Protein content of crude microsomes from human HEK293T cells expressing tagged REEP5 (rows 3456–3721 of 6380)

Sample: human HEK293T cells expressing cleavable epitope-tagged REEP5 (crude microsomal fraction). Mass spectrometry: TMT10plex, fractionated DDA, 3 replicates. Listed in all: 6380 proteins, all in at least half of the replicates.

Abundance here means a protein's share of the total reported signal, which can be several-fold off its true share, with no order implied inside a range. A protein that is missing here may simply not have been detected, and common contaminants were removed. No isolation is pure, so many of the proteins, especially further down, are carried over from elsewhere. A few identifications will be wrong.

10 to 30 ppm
Alanyl-tRNA editing protein Aarsd1 (AARSD1): known location: cytoplasm; ATP-dependent translocase ABCB1 (ABCB1): known location: cell membrane and apical cell membrane; Acyl-CoA-binding domain-containing protein 6 (ACBD6): known location: cytoplasm and nucleus; Arf-GAP with GTPase, ANK repeat and PH domain-containing protein 1 (AGAP1): known location: cytoplasm; Arf-GAP with GTPase, ANK repeat and PH domain-containing protein 3 (AGAP3): known location: cytoplasm; Retinal dehydrogenase 2 (ALDH1A2): known location: cytoplasm; Aldehyde dehydrogenase, mitochondrial (ALDH2): known location: mitochondrion; Alpha-1,2-mannosyltransferase ALG9 (ALG9): known location: endoplasmic reticulum; AP-4 complex subunit mu-1 (AP4M1): known location: Golgi and early endosome; DCC-interacting protein 13-beta (APPL2): known location: early endosome membrane and nucleus.
Rho GTPase-activating protein 17 (ARHGAP17): known location: membrane and cytoplasm; Rho guanine nucleotide exchange factor 7 (ARHGEF7): known location: cell junction and focal adhesion; Actin-related protein 2/3 complex subunit 1B (ARPC1B): known location: cytoplasm and cytoskeleton; Arf-GAP with SH3 domain, ANK repeat and PH domain-containing protein 1 (ASAP1): known location: cytoplasm and membrane; Histone-lysine N-methyltransferase ASH1L (ASH1L): known location: nucleus and cell junction; Set1/Ash2 histone methyltransferase complex subunit ASH2 (ASH2L): known location: nucleus; Cyclic AMP-dependent transcription factor ATF-6 beta (ATF6B): known location: endoplasmic reticulum and nucleus; Probable phospholipid-transporting ATPase IIA (ATP9A): known location: early endosome membrane and recycling endosome membrane; Ataxin-3 (ATXN3): known location: nucleus and lysosome; Aurora kinase B (AURKB): known location: nucleus and chromosome.
BAG family molecular chaperone regulator 5 (BAG5); 2-oxoisovalerate dehydrogenase subunit alpha, mitochondrial (BCKDHA): known location: mitochondrion; BRI3-binding protein (BRI3BP): known location: mitochondrion; Uncharacterized protein C1orf198 (C1orf198): known location: cytoplasm; Phospholipid transfer protein C2CD2L (C2CD2L): known location: endoplasmic reticulum and cell membrane; Uncharacterized protein C6orf47 (C6orf47); Splicing factor C9orf78 (C9orf78): known location: nucleus and chromosome; Cadherin EGF LAG seven-pass G-type receptor 1 (CELSR1): known location: cell membrane; Centrosomal protein of 120 kDa (CEP120): known location: cytoplasm and cytoskeleton; Centrosomal protein of 128 kDa (CEP128): known location: cytoplasm and cytoskeleton.
Centrosomal protein of 192 kDa (CEP192): known location: cytoplasm and cytoskeleton; Centrosomal protein of 295 kDa (CEP295): known location: cytoplasm and cytoskeleton; Cilia- and flagella-associated protein 97 (CFAP97); Cingulin-like protein 1 (CGNL1): known location: cell junction and tight junction; Chromatin assembly factor 1 subunit B (CHAF1B): known location: nucleus and cytoplasm; Chromodomain-helicase-DNA-binding protein 9 (CHD9): known location: cytoplasm and nucleus; Rab proteins geranylgeranyltransferase component A 2 (CHML): known location: cytoplasm and cytosol; Charged multivesicular body protein 7 (CHMP7): known location: cytoplasm and nucleus; Chondroitin sulfate glucuronyltransferase (CHPF2): known location: Golgi; CLK4-associating serine/arginine rich protein (CLASRP): known location: nucleus.
H(+)/Cl(-) exchange transporter 4 (CLCN4): known location: early endosome membrane and late endosome membrane; Ceroid-lipofuscinosis neuronal protein 6 (CLN6): known location: endoplasmic reticulum; Contactin-1 (CNTN1): known location: cell membrane; Conserved oligomeric Golgi complex subunit 2 (COG2): known location: Golgi; Collagen alpha-1(XVIII) chain (COL18A1): known location: secreted and extracellular space; COP9 signalosome complex subunit 5 (COPS5): known location: cytoplasm and cytosol; Atypical kinase COQ8A, mitochondrial (COQ8A): known location: mitochondrion; Coronin-1B (CORO1B): known location: cytoplasm and cytoskeleton; Cytochrome c oxidase subunit 7A2, mitochondrial (COX7A2): known location: mitochondrion; Crk-like protein (CRKL).
Casein kinase I isoform gamma-2 (CSNK1G2): known location: cytoplasm and cell cortex; Cysteine and glycine-rich protein 2 (CSRP2): known location: nucleus; CBP80/20-dependent translation initiation factor (CTIF): known location: cytoplasm and perinuclear region; Protein CUSTOS (CUSTOS): known location: nucleus; Cytochrome c (CYCS): known location: mitochondrion; DDB1- and CUL4-associated factor 8 (DCAF8): known location: nucleus and cytoplasm; DCN1-like protein 4 (DCUN1D4): known location: nucleus; C-myc promoter-binding protein (DENND4A): known location: nucleus; DENN domain-containing protein 4C (DENND4C): known location: cytoplasmic vesicle membrane and cell membrane; Deoxyribose-phosphate aldolase (DERA): known location: cytoplasm and cytoplasmic granule.
Disks large homolog 1 (DLG1): known location: cell membrane and basolateral cell membrane; Dystrophin (DMD): known location: cell membrane and sarcolemma; Dynein axonemal assembly factor 10 (DNAAF10): known location: dynein axonemal particle; Zinc finger protein ubi-d4 (DPF2): known location: nucleus and cytoplasm; Desmocollin-2 (DSC2): known location: cell membrane and cell junction; Dystrobrevin alpha (DTNA): known location: cytoplasm and synapse; Eukaryotic translation initiation factor 2-alpha kinase 3 (EIF2AK3): known location: endoplasmic reticulum; Translation initiation factor eIF2B subunit epsilon (EIF2B5): known location: cytoplasm and cytosol; Engulfment and cell motility protein 2 (ELMO2): known location: cytoplasm and cytosol; EMILIN-3 (EMILIN3): known location: secreted and extracellular space.
Echinoderm microtubule-associated protein-like 1 (EML1): known location: cytoplasm and perinuclear region; Enolase-phosphatase E1 (ENOPH1): known location: cytoplasm and nucleus; Protein FAM177A1 (FAM177A1); FAST kinase domain-containing protein 2, mitochondrial (FASTKD2): known location: mitochondrion; F-box only protein 22 (FBXO22): known location: cytoplasm and nucleus; F-box only protein 28 (FBXO28): known location: chromosome and centromere; Formin-binding protein 4 (FNBP4); Plasma alpha-L-fucosidase (FUCA2): known location: secreted; Transcriptional repressor p66-beta (GATAD2B): known location: nucleus and chromosome; Ganglioside-induced differentiation-associated protein 1 (GDAP1): known location: mitochondrion and cytoplasm.
Guided entry of tail-anchored proteins factor 1 (GET1): known location: endoplasmic reticulum; GH3 domain-containing protein (GHDC): known location: endoplasmic reticulum and nucleus; Mannose-1-phosphate guanylyltransferase catalytic subunit beta (GMPPB): known location: cytoplasm; Protein GOLM2 (GOLM2): known location: membrane; G patch domain-containing protein 1 (GPATCH1); General transcription factor IIE subunit 1 (GTF2E1): known location: nucleus; PTB domain-containing engulfment adapter protein 1 (GULP1): known location: cytoplasm; GDNF-inducible zinc finger protein 1 (GZF1): known location: cytoplasm and nucleus; HAUS augmin-like complex subunit 4 (HAUS4): known location: cytoplasm and cytoskeleton; Probable E3 ubiquitin-protein ligase HECTD4 (HECTD4): known location: membrane.
Homocysteine-responsive endoplasmic reticulum-resident ubiquitin-like domain member 2 protein (HERPUD2): known location: membrane; 3-keto-steroid reductase/17-beta-hydroxysteroid dehydrogenase 7 (HSD17B7): known location: endoplasmic reticulum; Intraflagellar transport protein 140 homolog (IFT140): known location: cytoplasm and cytoskeleton; Inverted formin-2 (INF2): known location: cytoplasm and perinuclear region; Integrator complex subunit 8 (INTS8): known location: nucleus and chromosome; E3 ubiquitin-protein ligase Itchy homolog (ITCH): known location: cell membrane and cytoplasm; Integrin alpha-6 (ITGA6): known location: cell membrane; Transcription factor Jun (JUN): known location: nucleus; Kelch repeat and BTB domain-containing protein 6 (KBTBD6): known location: cytoplasm and nucleus; Lysine-specific demethylase 3B (KDM3B): known location: nucleus.
Protein TALPID3 (KIAA0586): known location: cytoplasm and cytoskeleton; Kinesin-like protein KIF16B (KIF16B): known location: cytoplasm and cytoskeleton; Kinesin-like protein KIF20A (KIF20A): known location: Golgi and cytoplasm; Kelch-like protein 26 (KLHL26); Kelch-like protein 9 (KLHL9); L-2-hydroxyglutarate dehydrogenase, mitochondrial (L2HGDH): known location: mitochondrion; Serine/threonine-protein kinase LATS1 (LATS1): known location: cytoplasm and cytoskeleton; Low-density lipoprotein receptor-related protein 11 (LRP11): known location: membrane; Low-density lipoprotein receptor-related protein 1B (LRP1B): known location: membrane; Volume-regulated anion channel subunit LRRC8E (LRRC8E): known location: cell membrane and endoplasmic reticulum.
U6 snRNA-associated Sm-like protein LSm8 (LSM8): known location: nucleus; LysM and putative peptidoglycan-binding domain-containing protein 3 (LYSMD3): known location: cell membrane and Golgi; Core histone macro-H2A.2 (MACROH2A2): known location: nucleus and chromosome; Membrane-associated guanylate kinase, WW and PDZ domain-containing protein 3 (MAGI3): known location: cell membrane and cell junction; Protein MAK16 homolog (MAK16): known location: nucleus and nucleolus; Dual specificity mitogen-activated protein kinase kinase 1 (MAP2K1): known location: cytoplasm and cytoskeleton; Dual specificity mitogen-activated protein kinase kinase 7 (MAP2K7): known location: nucleus and cytoplasm; Microspherule protein 1 (MCRS1): known location: nucleus and nucleolus; Methyl-CpG-binding protein 2 (MECP2): known location: nucleus; Mediator of RNA polymerase II transcription subunit 14 (MED14): known location: nucleus.
Protein MEMO1 (MEMO1); Methionine aminopeptidase 2 (METAP2): known location: cytoplasm; eEF1A lysine and N-terminal methyltransferase (METTL13): known location: cytoplasm and nucleus; Mitofusin-1 (MFN1): known location: mitochondrion and cytoplasm; E3 ubiquitin-protein ligase makorin-1 (MKRN1); Myeloid leukemia factor 2 (MLF2): known location: cytoplasm and nucleus; MOB-like protein phocein (MOB4): known location: cytoplasm and perinuclear region; DBH-like monooxygenase protein 1 (MOXD1): known location: endoplasmic reticulum; MAGUK p55 subfamily member 7 (MPP7): known location: membrane and lateral cell membrane; Large ribosomal subunit protein bL19m (MRPL19): known location: mitochondrion.
Small ribosomal subunit protein mS23 (MRPS23): known location: mitochondrion; Small ribosomal subunit protein mS34 (MRPS34): known location: mitochondrion; Small ribosomal subunit protein uS5m (MRPS5): known location: mitochondrion; Metal-response element-binding transcription factor 2 (MTF2): known location: nucleus; Unconventional myosin-Vc (MYO5C); Myelin regulatory factor (MYRF): known location: endoplasmic reticulum and nucleus; Neuron navigator 1 (NAV1): known location: cytoplasm and cytoskeleton; Nibrin (NBN): known location: nucleus and chromosome; Cytoplasmic protein NCK2 (NCK2): known location: cytoplasm and endoplasmic reticulum; NADH dehydrogenase [ubiquinone] 1 alpha subcomplex subunit 6 (NDUFA6): known location: mitochondrion.
NADH dehydrogenase [ubiquinone] flavoprotein 2, mitochondrial (NDUFV2): known location: mitochondrion; Protein NEDD1 (NEDD1): known location: cytoplasm and cytoskeleton; Nucleolus and neural progenitor protein (NEPRO): known location: nucleus and nucleolus; Nitric oxide synthase-interacting protein (NOSIP): known location: cytoplasm and nucleus; Neuroplastin (NPTN): known location: cell membrane and postsynaptic density; Oxidized purine nucleoside triphosphate hydrolase (NUDT1): known location: cytoplasm and cytosol; Nucleoporin p58/p45 (NUP58): known location: nucleus and nuclear pore complex; Proteasomal ATPase-associated factor 1 (PAAF1); Serine/threonine-protein kinase PAK 4 (PAK4): known location: cytoplasm; Partitioning defective 6 homolog beta (PARD6B): known location: cytoplasm and cell membrane.
Protein PAT1 homolog 1 (PATL1): known location: cytoplasm and p-body; Pterin-4-alpha-carbinolamine dehydratase (PCBD1): known location: cytoplasm and nucleus; Protocadherin-9 (PCDH9): known location: cell membrane; Retinal rod rhodopsin-sensitive cGMP 3',5'-cyclic phosphodiesterase subunit delta (PDE6D): known location: cytoplasm and cytosol; Pyruvate dehydrogenase phosphatase regulatory subunit, mitochondrial (PDPR): known location: mitochondrion; Pyridoxal kinase (PDXK): known location: cytoplasm and cytosol; Peroxisomal ATPase PEX6 (PEX6): known location: cytoplasm and cytosol; Lysine-specific demethylase PHF2 (PHF2): known location: nucleus and nucleolus; PHD finger-like domain-containing protein 5A (PHF5A): known location: nucleus; Phosphorylase b kinase regulatory subunit alpha, skeletal muscle isoform (PHKA1): known location: cell membrane.
Phosphatidylinositol N-acetylglucosaminyltransferase subunit C (PIGC): known location: endoplasmic reticulum; Plexin-A1 (PLXNA1): known location: cell membrane; Podocalyxin (PODXL): known location: apical cell membrane and cell projection; DNA polymerase theta (POLQ): known location: nucleus and chromosome; DNA-directed RNA polymerase II subunit RPB3 (POLR2C): known location: nucleus; Protein O-mannosyl-transferase 1 (POMT1): known location: endoplasmic reticulum; RING-type E3 ubiquitin-protein ligase PPIL2 (PPIL2): known location: nucleus; Protein phosphatase 1 regulatory subunit 3F (PPP1R3F): known location: membrane; Neurabin-1 (PPP1R9A): known location: cytoplasm and cytoskeleton; Serine/threonine-protein phosphatase 4 regulatory subunit 1 (PPP4R1).
5'-AMP-activated protein kinase catalytic subunit alpha-2 (PRKAA2): known location: cytoplasm and nucleus; Protein kinase C iota type (PRKCI): known location: cytoplasm and membrane; Phosphatidylserine synthase 1 (PTDSS1): known location: endoplasmic reticulum; Receptor-type tyrosine-protein phosphatase gamma (PTPRG): known location: membrane; Transcriptional activator protein Pur-alpha (PURA): known location: nucleus; Transcriptional regulator protein Pur-beta (PURB): known location: nucleus; Pyrroline-5-carboxylate reductase 1, mitochondrial (PYCR1): known location: mitochondrion; Rab11 family-interacting protein 2 (RAB11FIP2): known location: cell projection and phagocytic cup; Rab11 family-interacting protein 5 (RAB11FIP5): known location: cytoplasm and recycling endosome membrane; Ras-related protein Rab-6D (RAB6D).
Retinol dehydrogenase 10 (RDH10): known location: microsome membrane and endoplasmic reticulum; Receptor expression-enhancing protein 2 (REEP2): known location: membrane; Transcription factor p65 (RELA): known location: nucleus and cytoplasm; Ribonuclease T2 (RNASET2): known location: secreted and lysosome; E3 ubiquitin-protein ligase RNF10 (RNF10): known location: cytoplasm and nucleus; mRNA cap guanine-N(7) methyltransferase (RNMT): known location: nucleus; RNA-binding protein with serine-rich domain 1 (RNPS1): known location: nucleus and cytoplasm; Pseudouridylate synthase RPUSD2 (RPUSD2); Ras suppressor protein 1 (RSU1); Protein RUFY3 (RUFY3): known location: cytoplasm and endomembrane system.
Secretory carrier-associated membrane protein 2 (SCAMP2): known location: Golgi and recycling endosome membrane; Retinoid-inducible serine carboxypeptidase (SCPEP1): known location: secreted; Protein SEC13 homolog (SEC13): known location: cytoplasmic vesicle and copii-coated vesicle membrane; Protein transport protein Sec24B (SEC24B): known location: cytoplasmic vesicle and copii-coated vesicle membrane; Nucleoporin SEH1 (SEH1L): known location: chromosome and centromere; Semaphorin-3D (SEMA3D): known location: secreted; Semaphorin-3E (SEMA3E): known location: secreted; Neuronal-specific septin-3 (SEPTIN3): known location: cytoplasm and cytoskeleton; Leukocyte elastase inhibitor (SERPINB1): known location: secreted and cytoplasm; Histone-lysine N-methyltransferase SETDB1 (SETDB1): known location: nucleus and cytoplasm.
Splicing factor, suppressor of white-apricot homolog (SFSWAP): known location: nucleus; SH3KBP1-binding protein 1 (SHKBP1): known location: lysosome; Superkiller complex protein 2 (SKIC2): known location: nucleus and cytoplasm; Solute carrier family 12 member 9 (SLC12A9): known location: cell membrane and lysosome; Tricarboxylate transport protein, mitochondrial (SLC25A1): known location: mitochondrion; Solute carrier family 26 member 6 (SLC26A6): known location: cell membrane and apical cell membrane; Sodium- and chloride-dependent creatine transporter 1 (SLC6A8): known location: cell membrane and apical cell membrane; Nonsense-mediated mRNA decay factor SMG9 (SMG9); Histone-lysine N-methyltransferase SMYD3 (SMYD3): known location: cytoplasm and nucleus; Synaptosomal-associated protein 23 (SNAP23): known location: cell membrane and synapse.
U4/U6.U5 small nuclear ribonucleoprotein 27 kDa protein (SNRNP27): known location: nucleus; Sorting nexin-4 (SNX4): known location: early endosome membrane; Sorting nexin-8 (SNX8): known location: early endosome membrane; Sortilin (SORT1): known location: Golgi and endosome membrane; Translocon-associated protein subunit gamma (SSR3): known location: endoplasmic reticulum; Stromal interaction molecule 2 (STIM2): known location: endoplasmic reticulum; Serine/threonine-protein kinase 3 (STK3): known location: cytoplasm and nucleus; Syntaxin-binding protein 4 (STXBP4): known location: cytoplasm; Inactive C-alpha-formylglycine-generating enzyme 2 (SUMF2): known location: endoplasmic reticulum; Nesprin-1 (SYNE1): known location: nucleus and cytoplasm.
Synergin gamma (SYNRG): known location: cytoplasm and Golgi; Transforming acidic coiled-coil-containing protein 2 (TACC2): known location: cytoplasm and nucleus; tRNA (guanosine(18)-2'-O)-methyltransferase TARBP1 (TARBP1); Threonine--tRNA ligase 2, cytoplasmic (TARS3): known location: cytoplasm and nucleus; Serine/threonine-protein kinase TBK1 (TBK1): known location: cytoplasm; FAST kinase domain-containing protein 4 (TBRG4): known location: mitochondrion; Ribosome quality control complex subunit TCF25 (TCF25): known location: nucleus and cytoplasm; Tyrosyl-DNA phosphodiesterase 2 (TDP2): known location: nucleus and pml body; Terminal nucleotidyltransferase 4A (TENT4A): known location: cytoplasm and nucleus; TGF-beta receptor type-1 (TGFBR1): known location: cell membrane and cell junction.
tRNA (guanine(6)-N(2))-methyltransferase THUMP3 (THUMPD3): known location: cytoplasm; Fructose-2,6-bisphosphatase TIGAR (TIGAR): known location: cytoplasm and nucleus; Transmembrane and coiled-coil domains protein 1 (TMCC1): known location: endoplasmic reticulum; Transmembrane protein 237 (TMEM237): known location: membrane and cell projection; TNFAIP3-interacting protein 2 (TNIP2): known location: cytoplasm and nucleus; Trafficking protein particle complex subunit 2-like protein (TRAPPC2L): known location: cytoplasm and perinuclear region; Trafficking protein particle complex subunit 3 (TRAPPC3): known location: Golgi and endoplasmic reticulum; E3 ubiquitin-protein ligase TRIM41 (TRIM41): known location: cytoplasm and nucleus; Tripartite motif-containing protein 59 (TRIM59): known location: endoplasmic reticulum; Zinc finger transcription factor Trps1 (TRPS1): known location: nucleus.
Pseudouridylate synthase TRUB1 (TRUB1): known location: nucleus and cytoplasm; 18S rRNA aminocarboxypropyltransferase (TSR3): known location: cytoplasm; Tubulin polyglutamylase TTLL5 (TTLL5): known location: cell projection and cilium; Protein tweety homolog 3 (TTYH3): known location: cell membrane; Terminal uridylyltransferase 7 (TUT7): known location: cytoplasm; Ubiquitin-conjugating enzyme E2 S (UBE2S); Ubinuclein-2 (UBN2); Putative E3 ubiquitin-protein ligase UBR7 (UBR7); UL16-binding protein 2 (ULBP2): known location: cell membrane and endoplasmic reticulum; RING finger protein unkempt homolog (UNK): known location: cytoplasm.
Ubiquitin carboxyl-terminal hydrolase 16 (USP16): known location: nucleus and cytoplasm; Vacuolar protein sorting-associated protein 11 homolog (VPS11): known location: endosome and late endosome membrane; Syndetin (VPS50): known location: recycling endosome and membrane; WD repeat-containing protein 46 (WDR46): known location: nucleus and nucleolus; Exportin-6 (XPO6): known location: nucleus and cytoplasm; Protein YIF1A (YIF1A): known location: endoplasmic reticulum and Golgi; Transcriptional regulator Kaiso (ZBTB33): known location: nucleus and cytoplasm; Zinc finger CCCH domain-containing protein 7B (ZC3H7B): known location: nucleus; Zinc finger CCCH domain-containing protein 8 (ZC3H8): known location: nucleus; Palmitoyltransferase ZDHHC17 (ZDHHC17): known location: Golgi and cytoplasmic vesicle membrane.
Zinc finger protein 318 (ZNF318): known location: nucleus; Cytoplasmic 60S subunit biogenesis factor ZNF622 (ZNF622): known location: cytoplasm and nucleus; Zinc finger HIT domain-containing protein 3 (ZNHIT3): known location: cytoplasm and nucleus; Protein ZNRD2 (ZNRD2): known location: cytoplasm; Outer kinetochore KNL1 complex subunit ZWINT (ZWINT): known location: nucleus and chromosome; Protein zyg-11 homolog B (ZYG11B): known location: cytoplasm.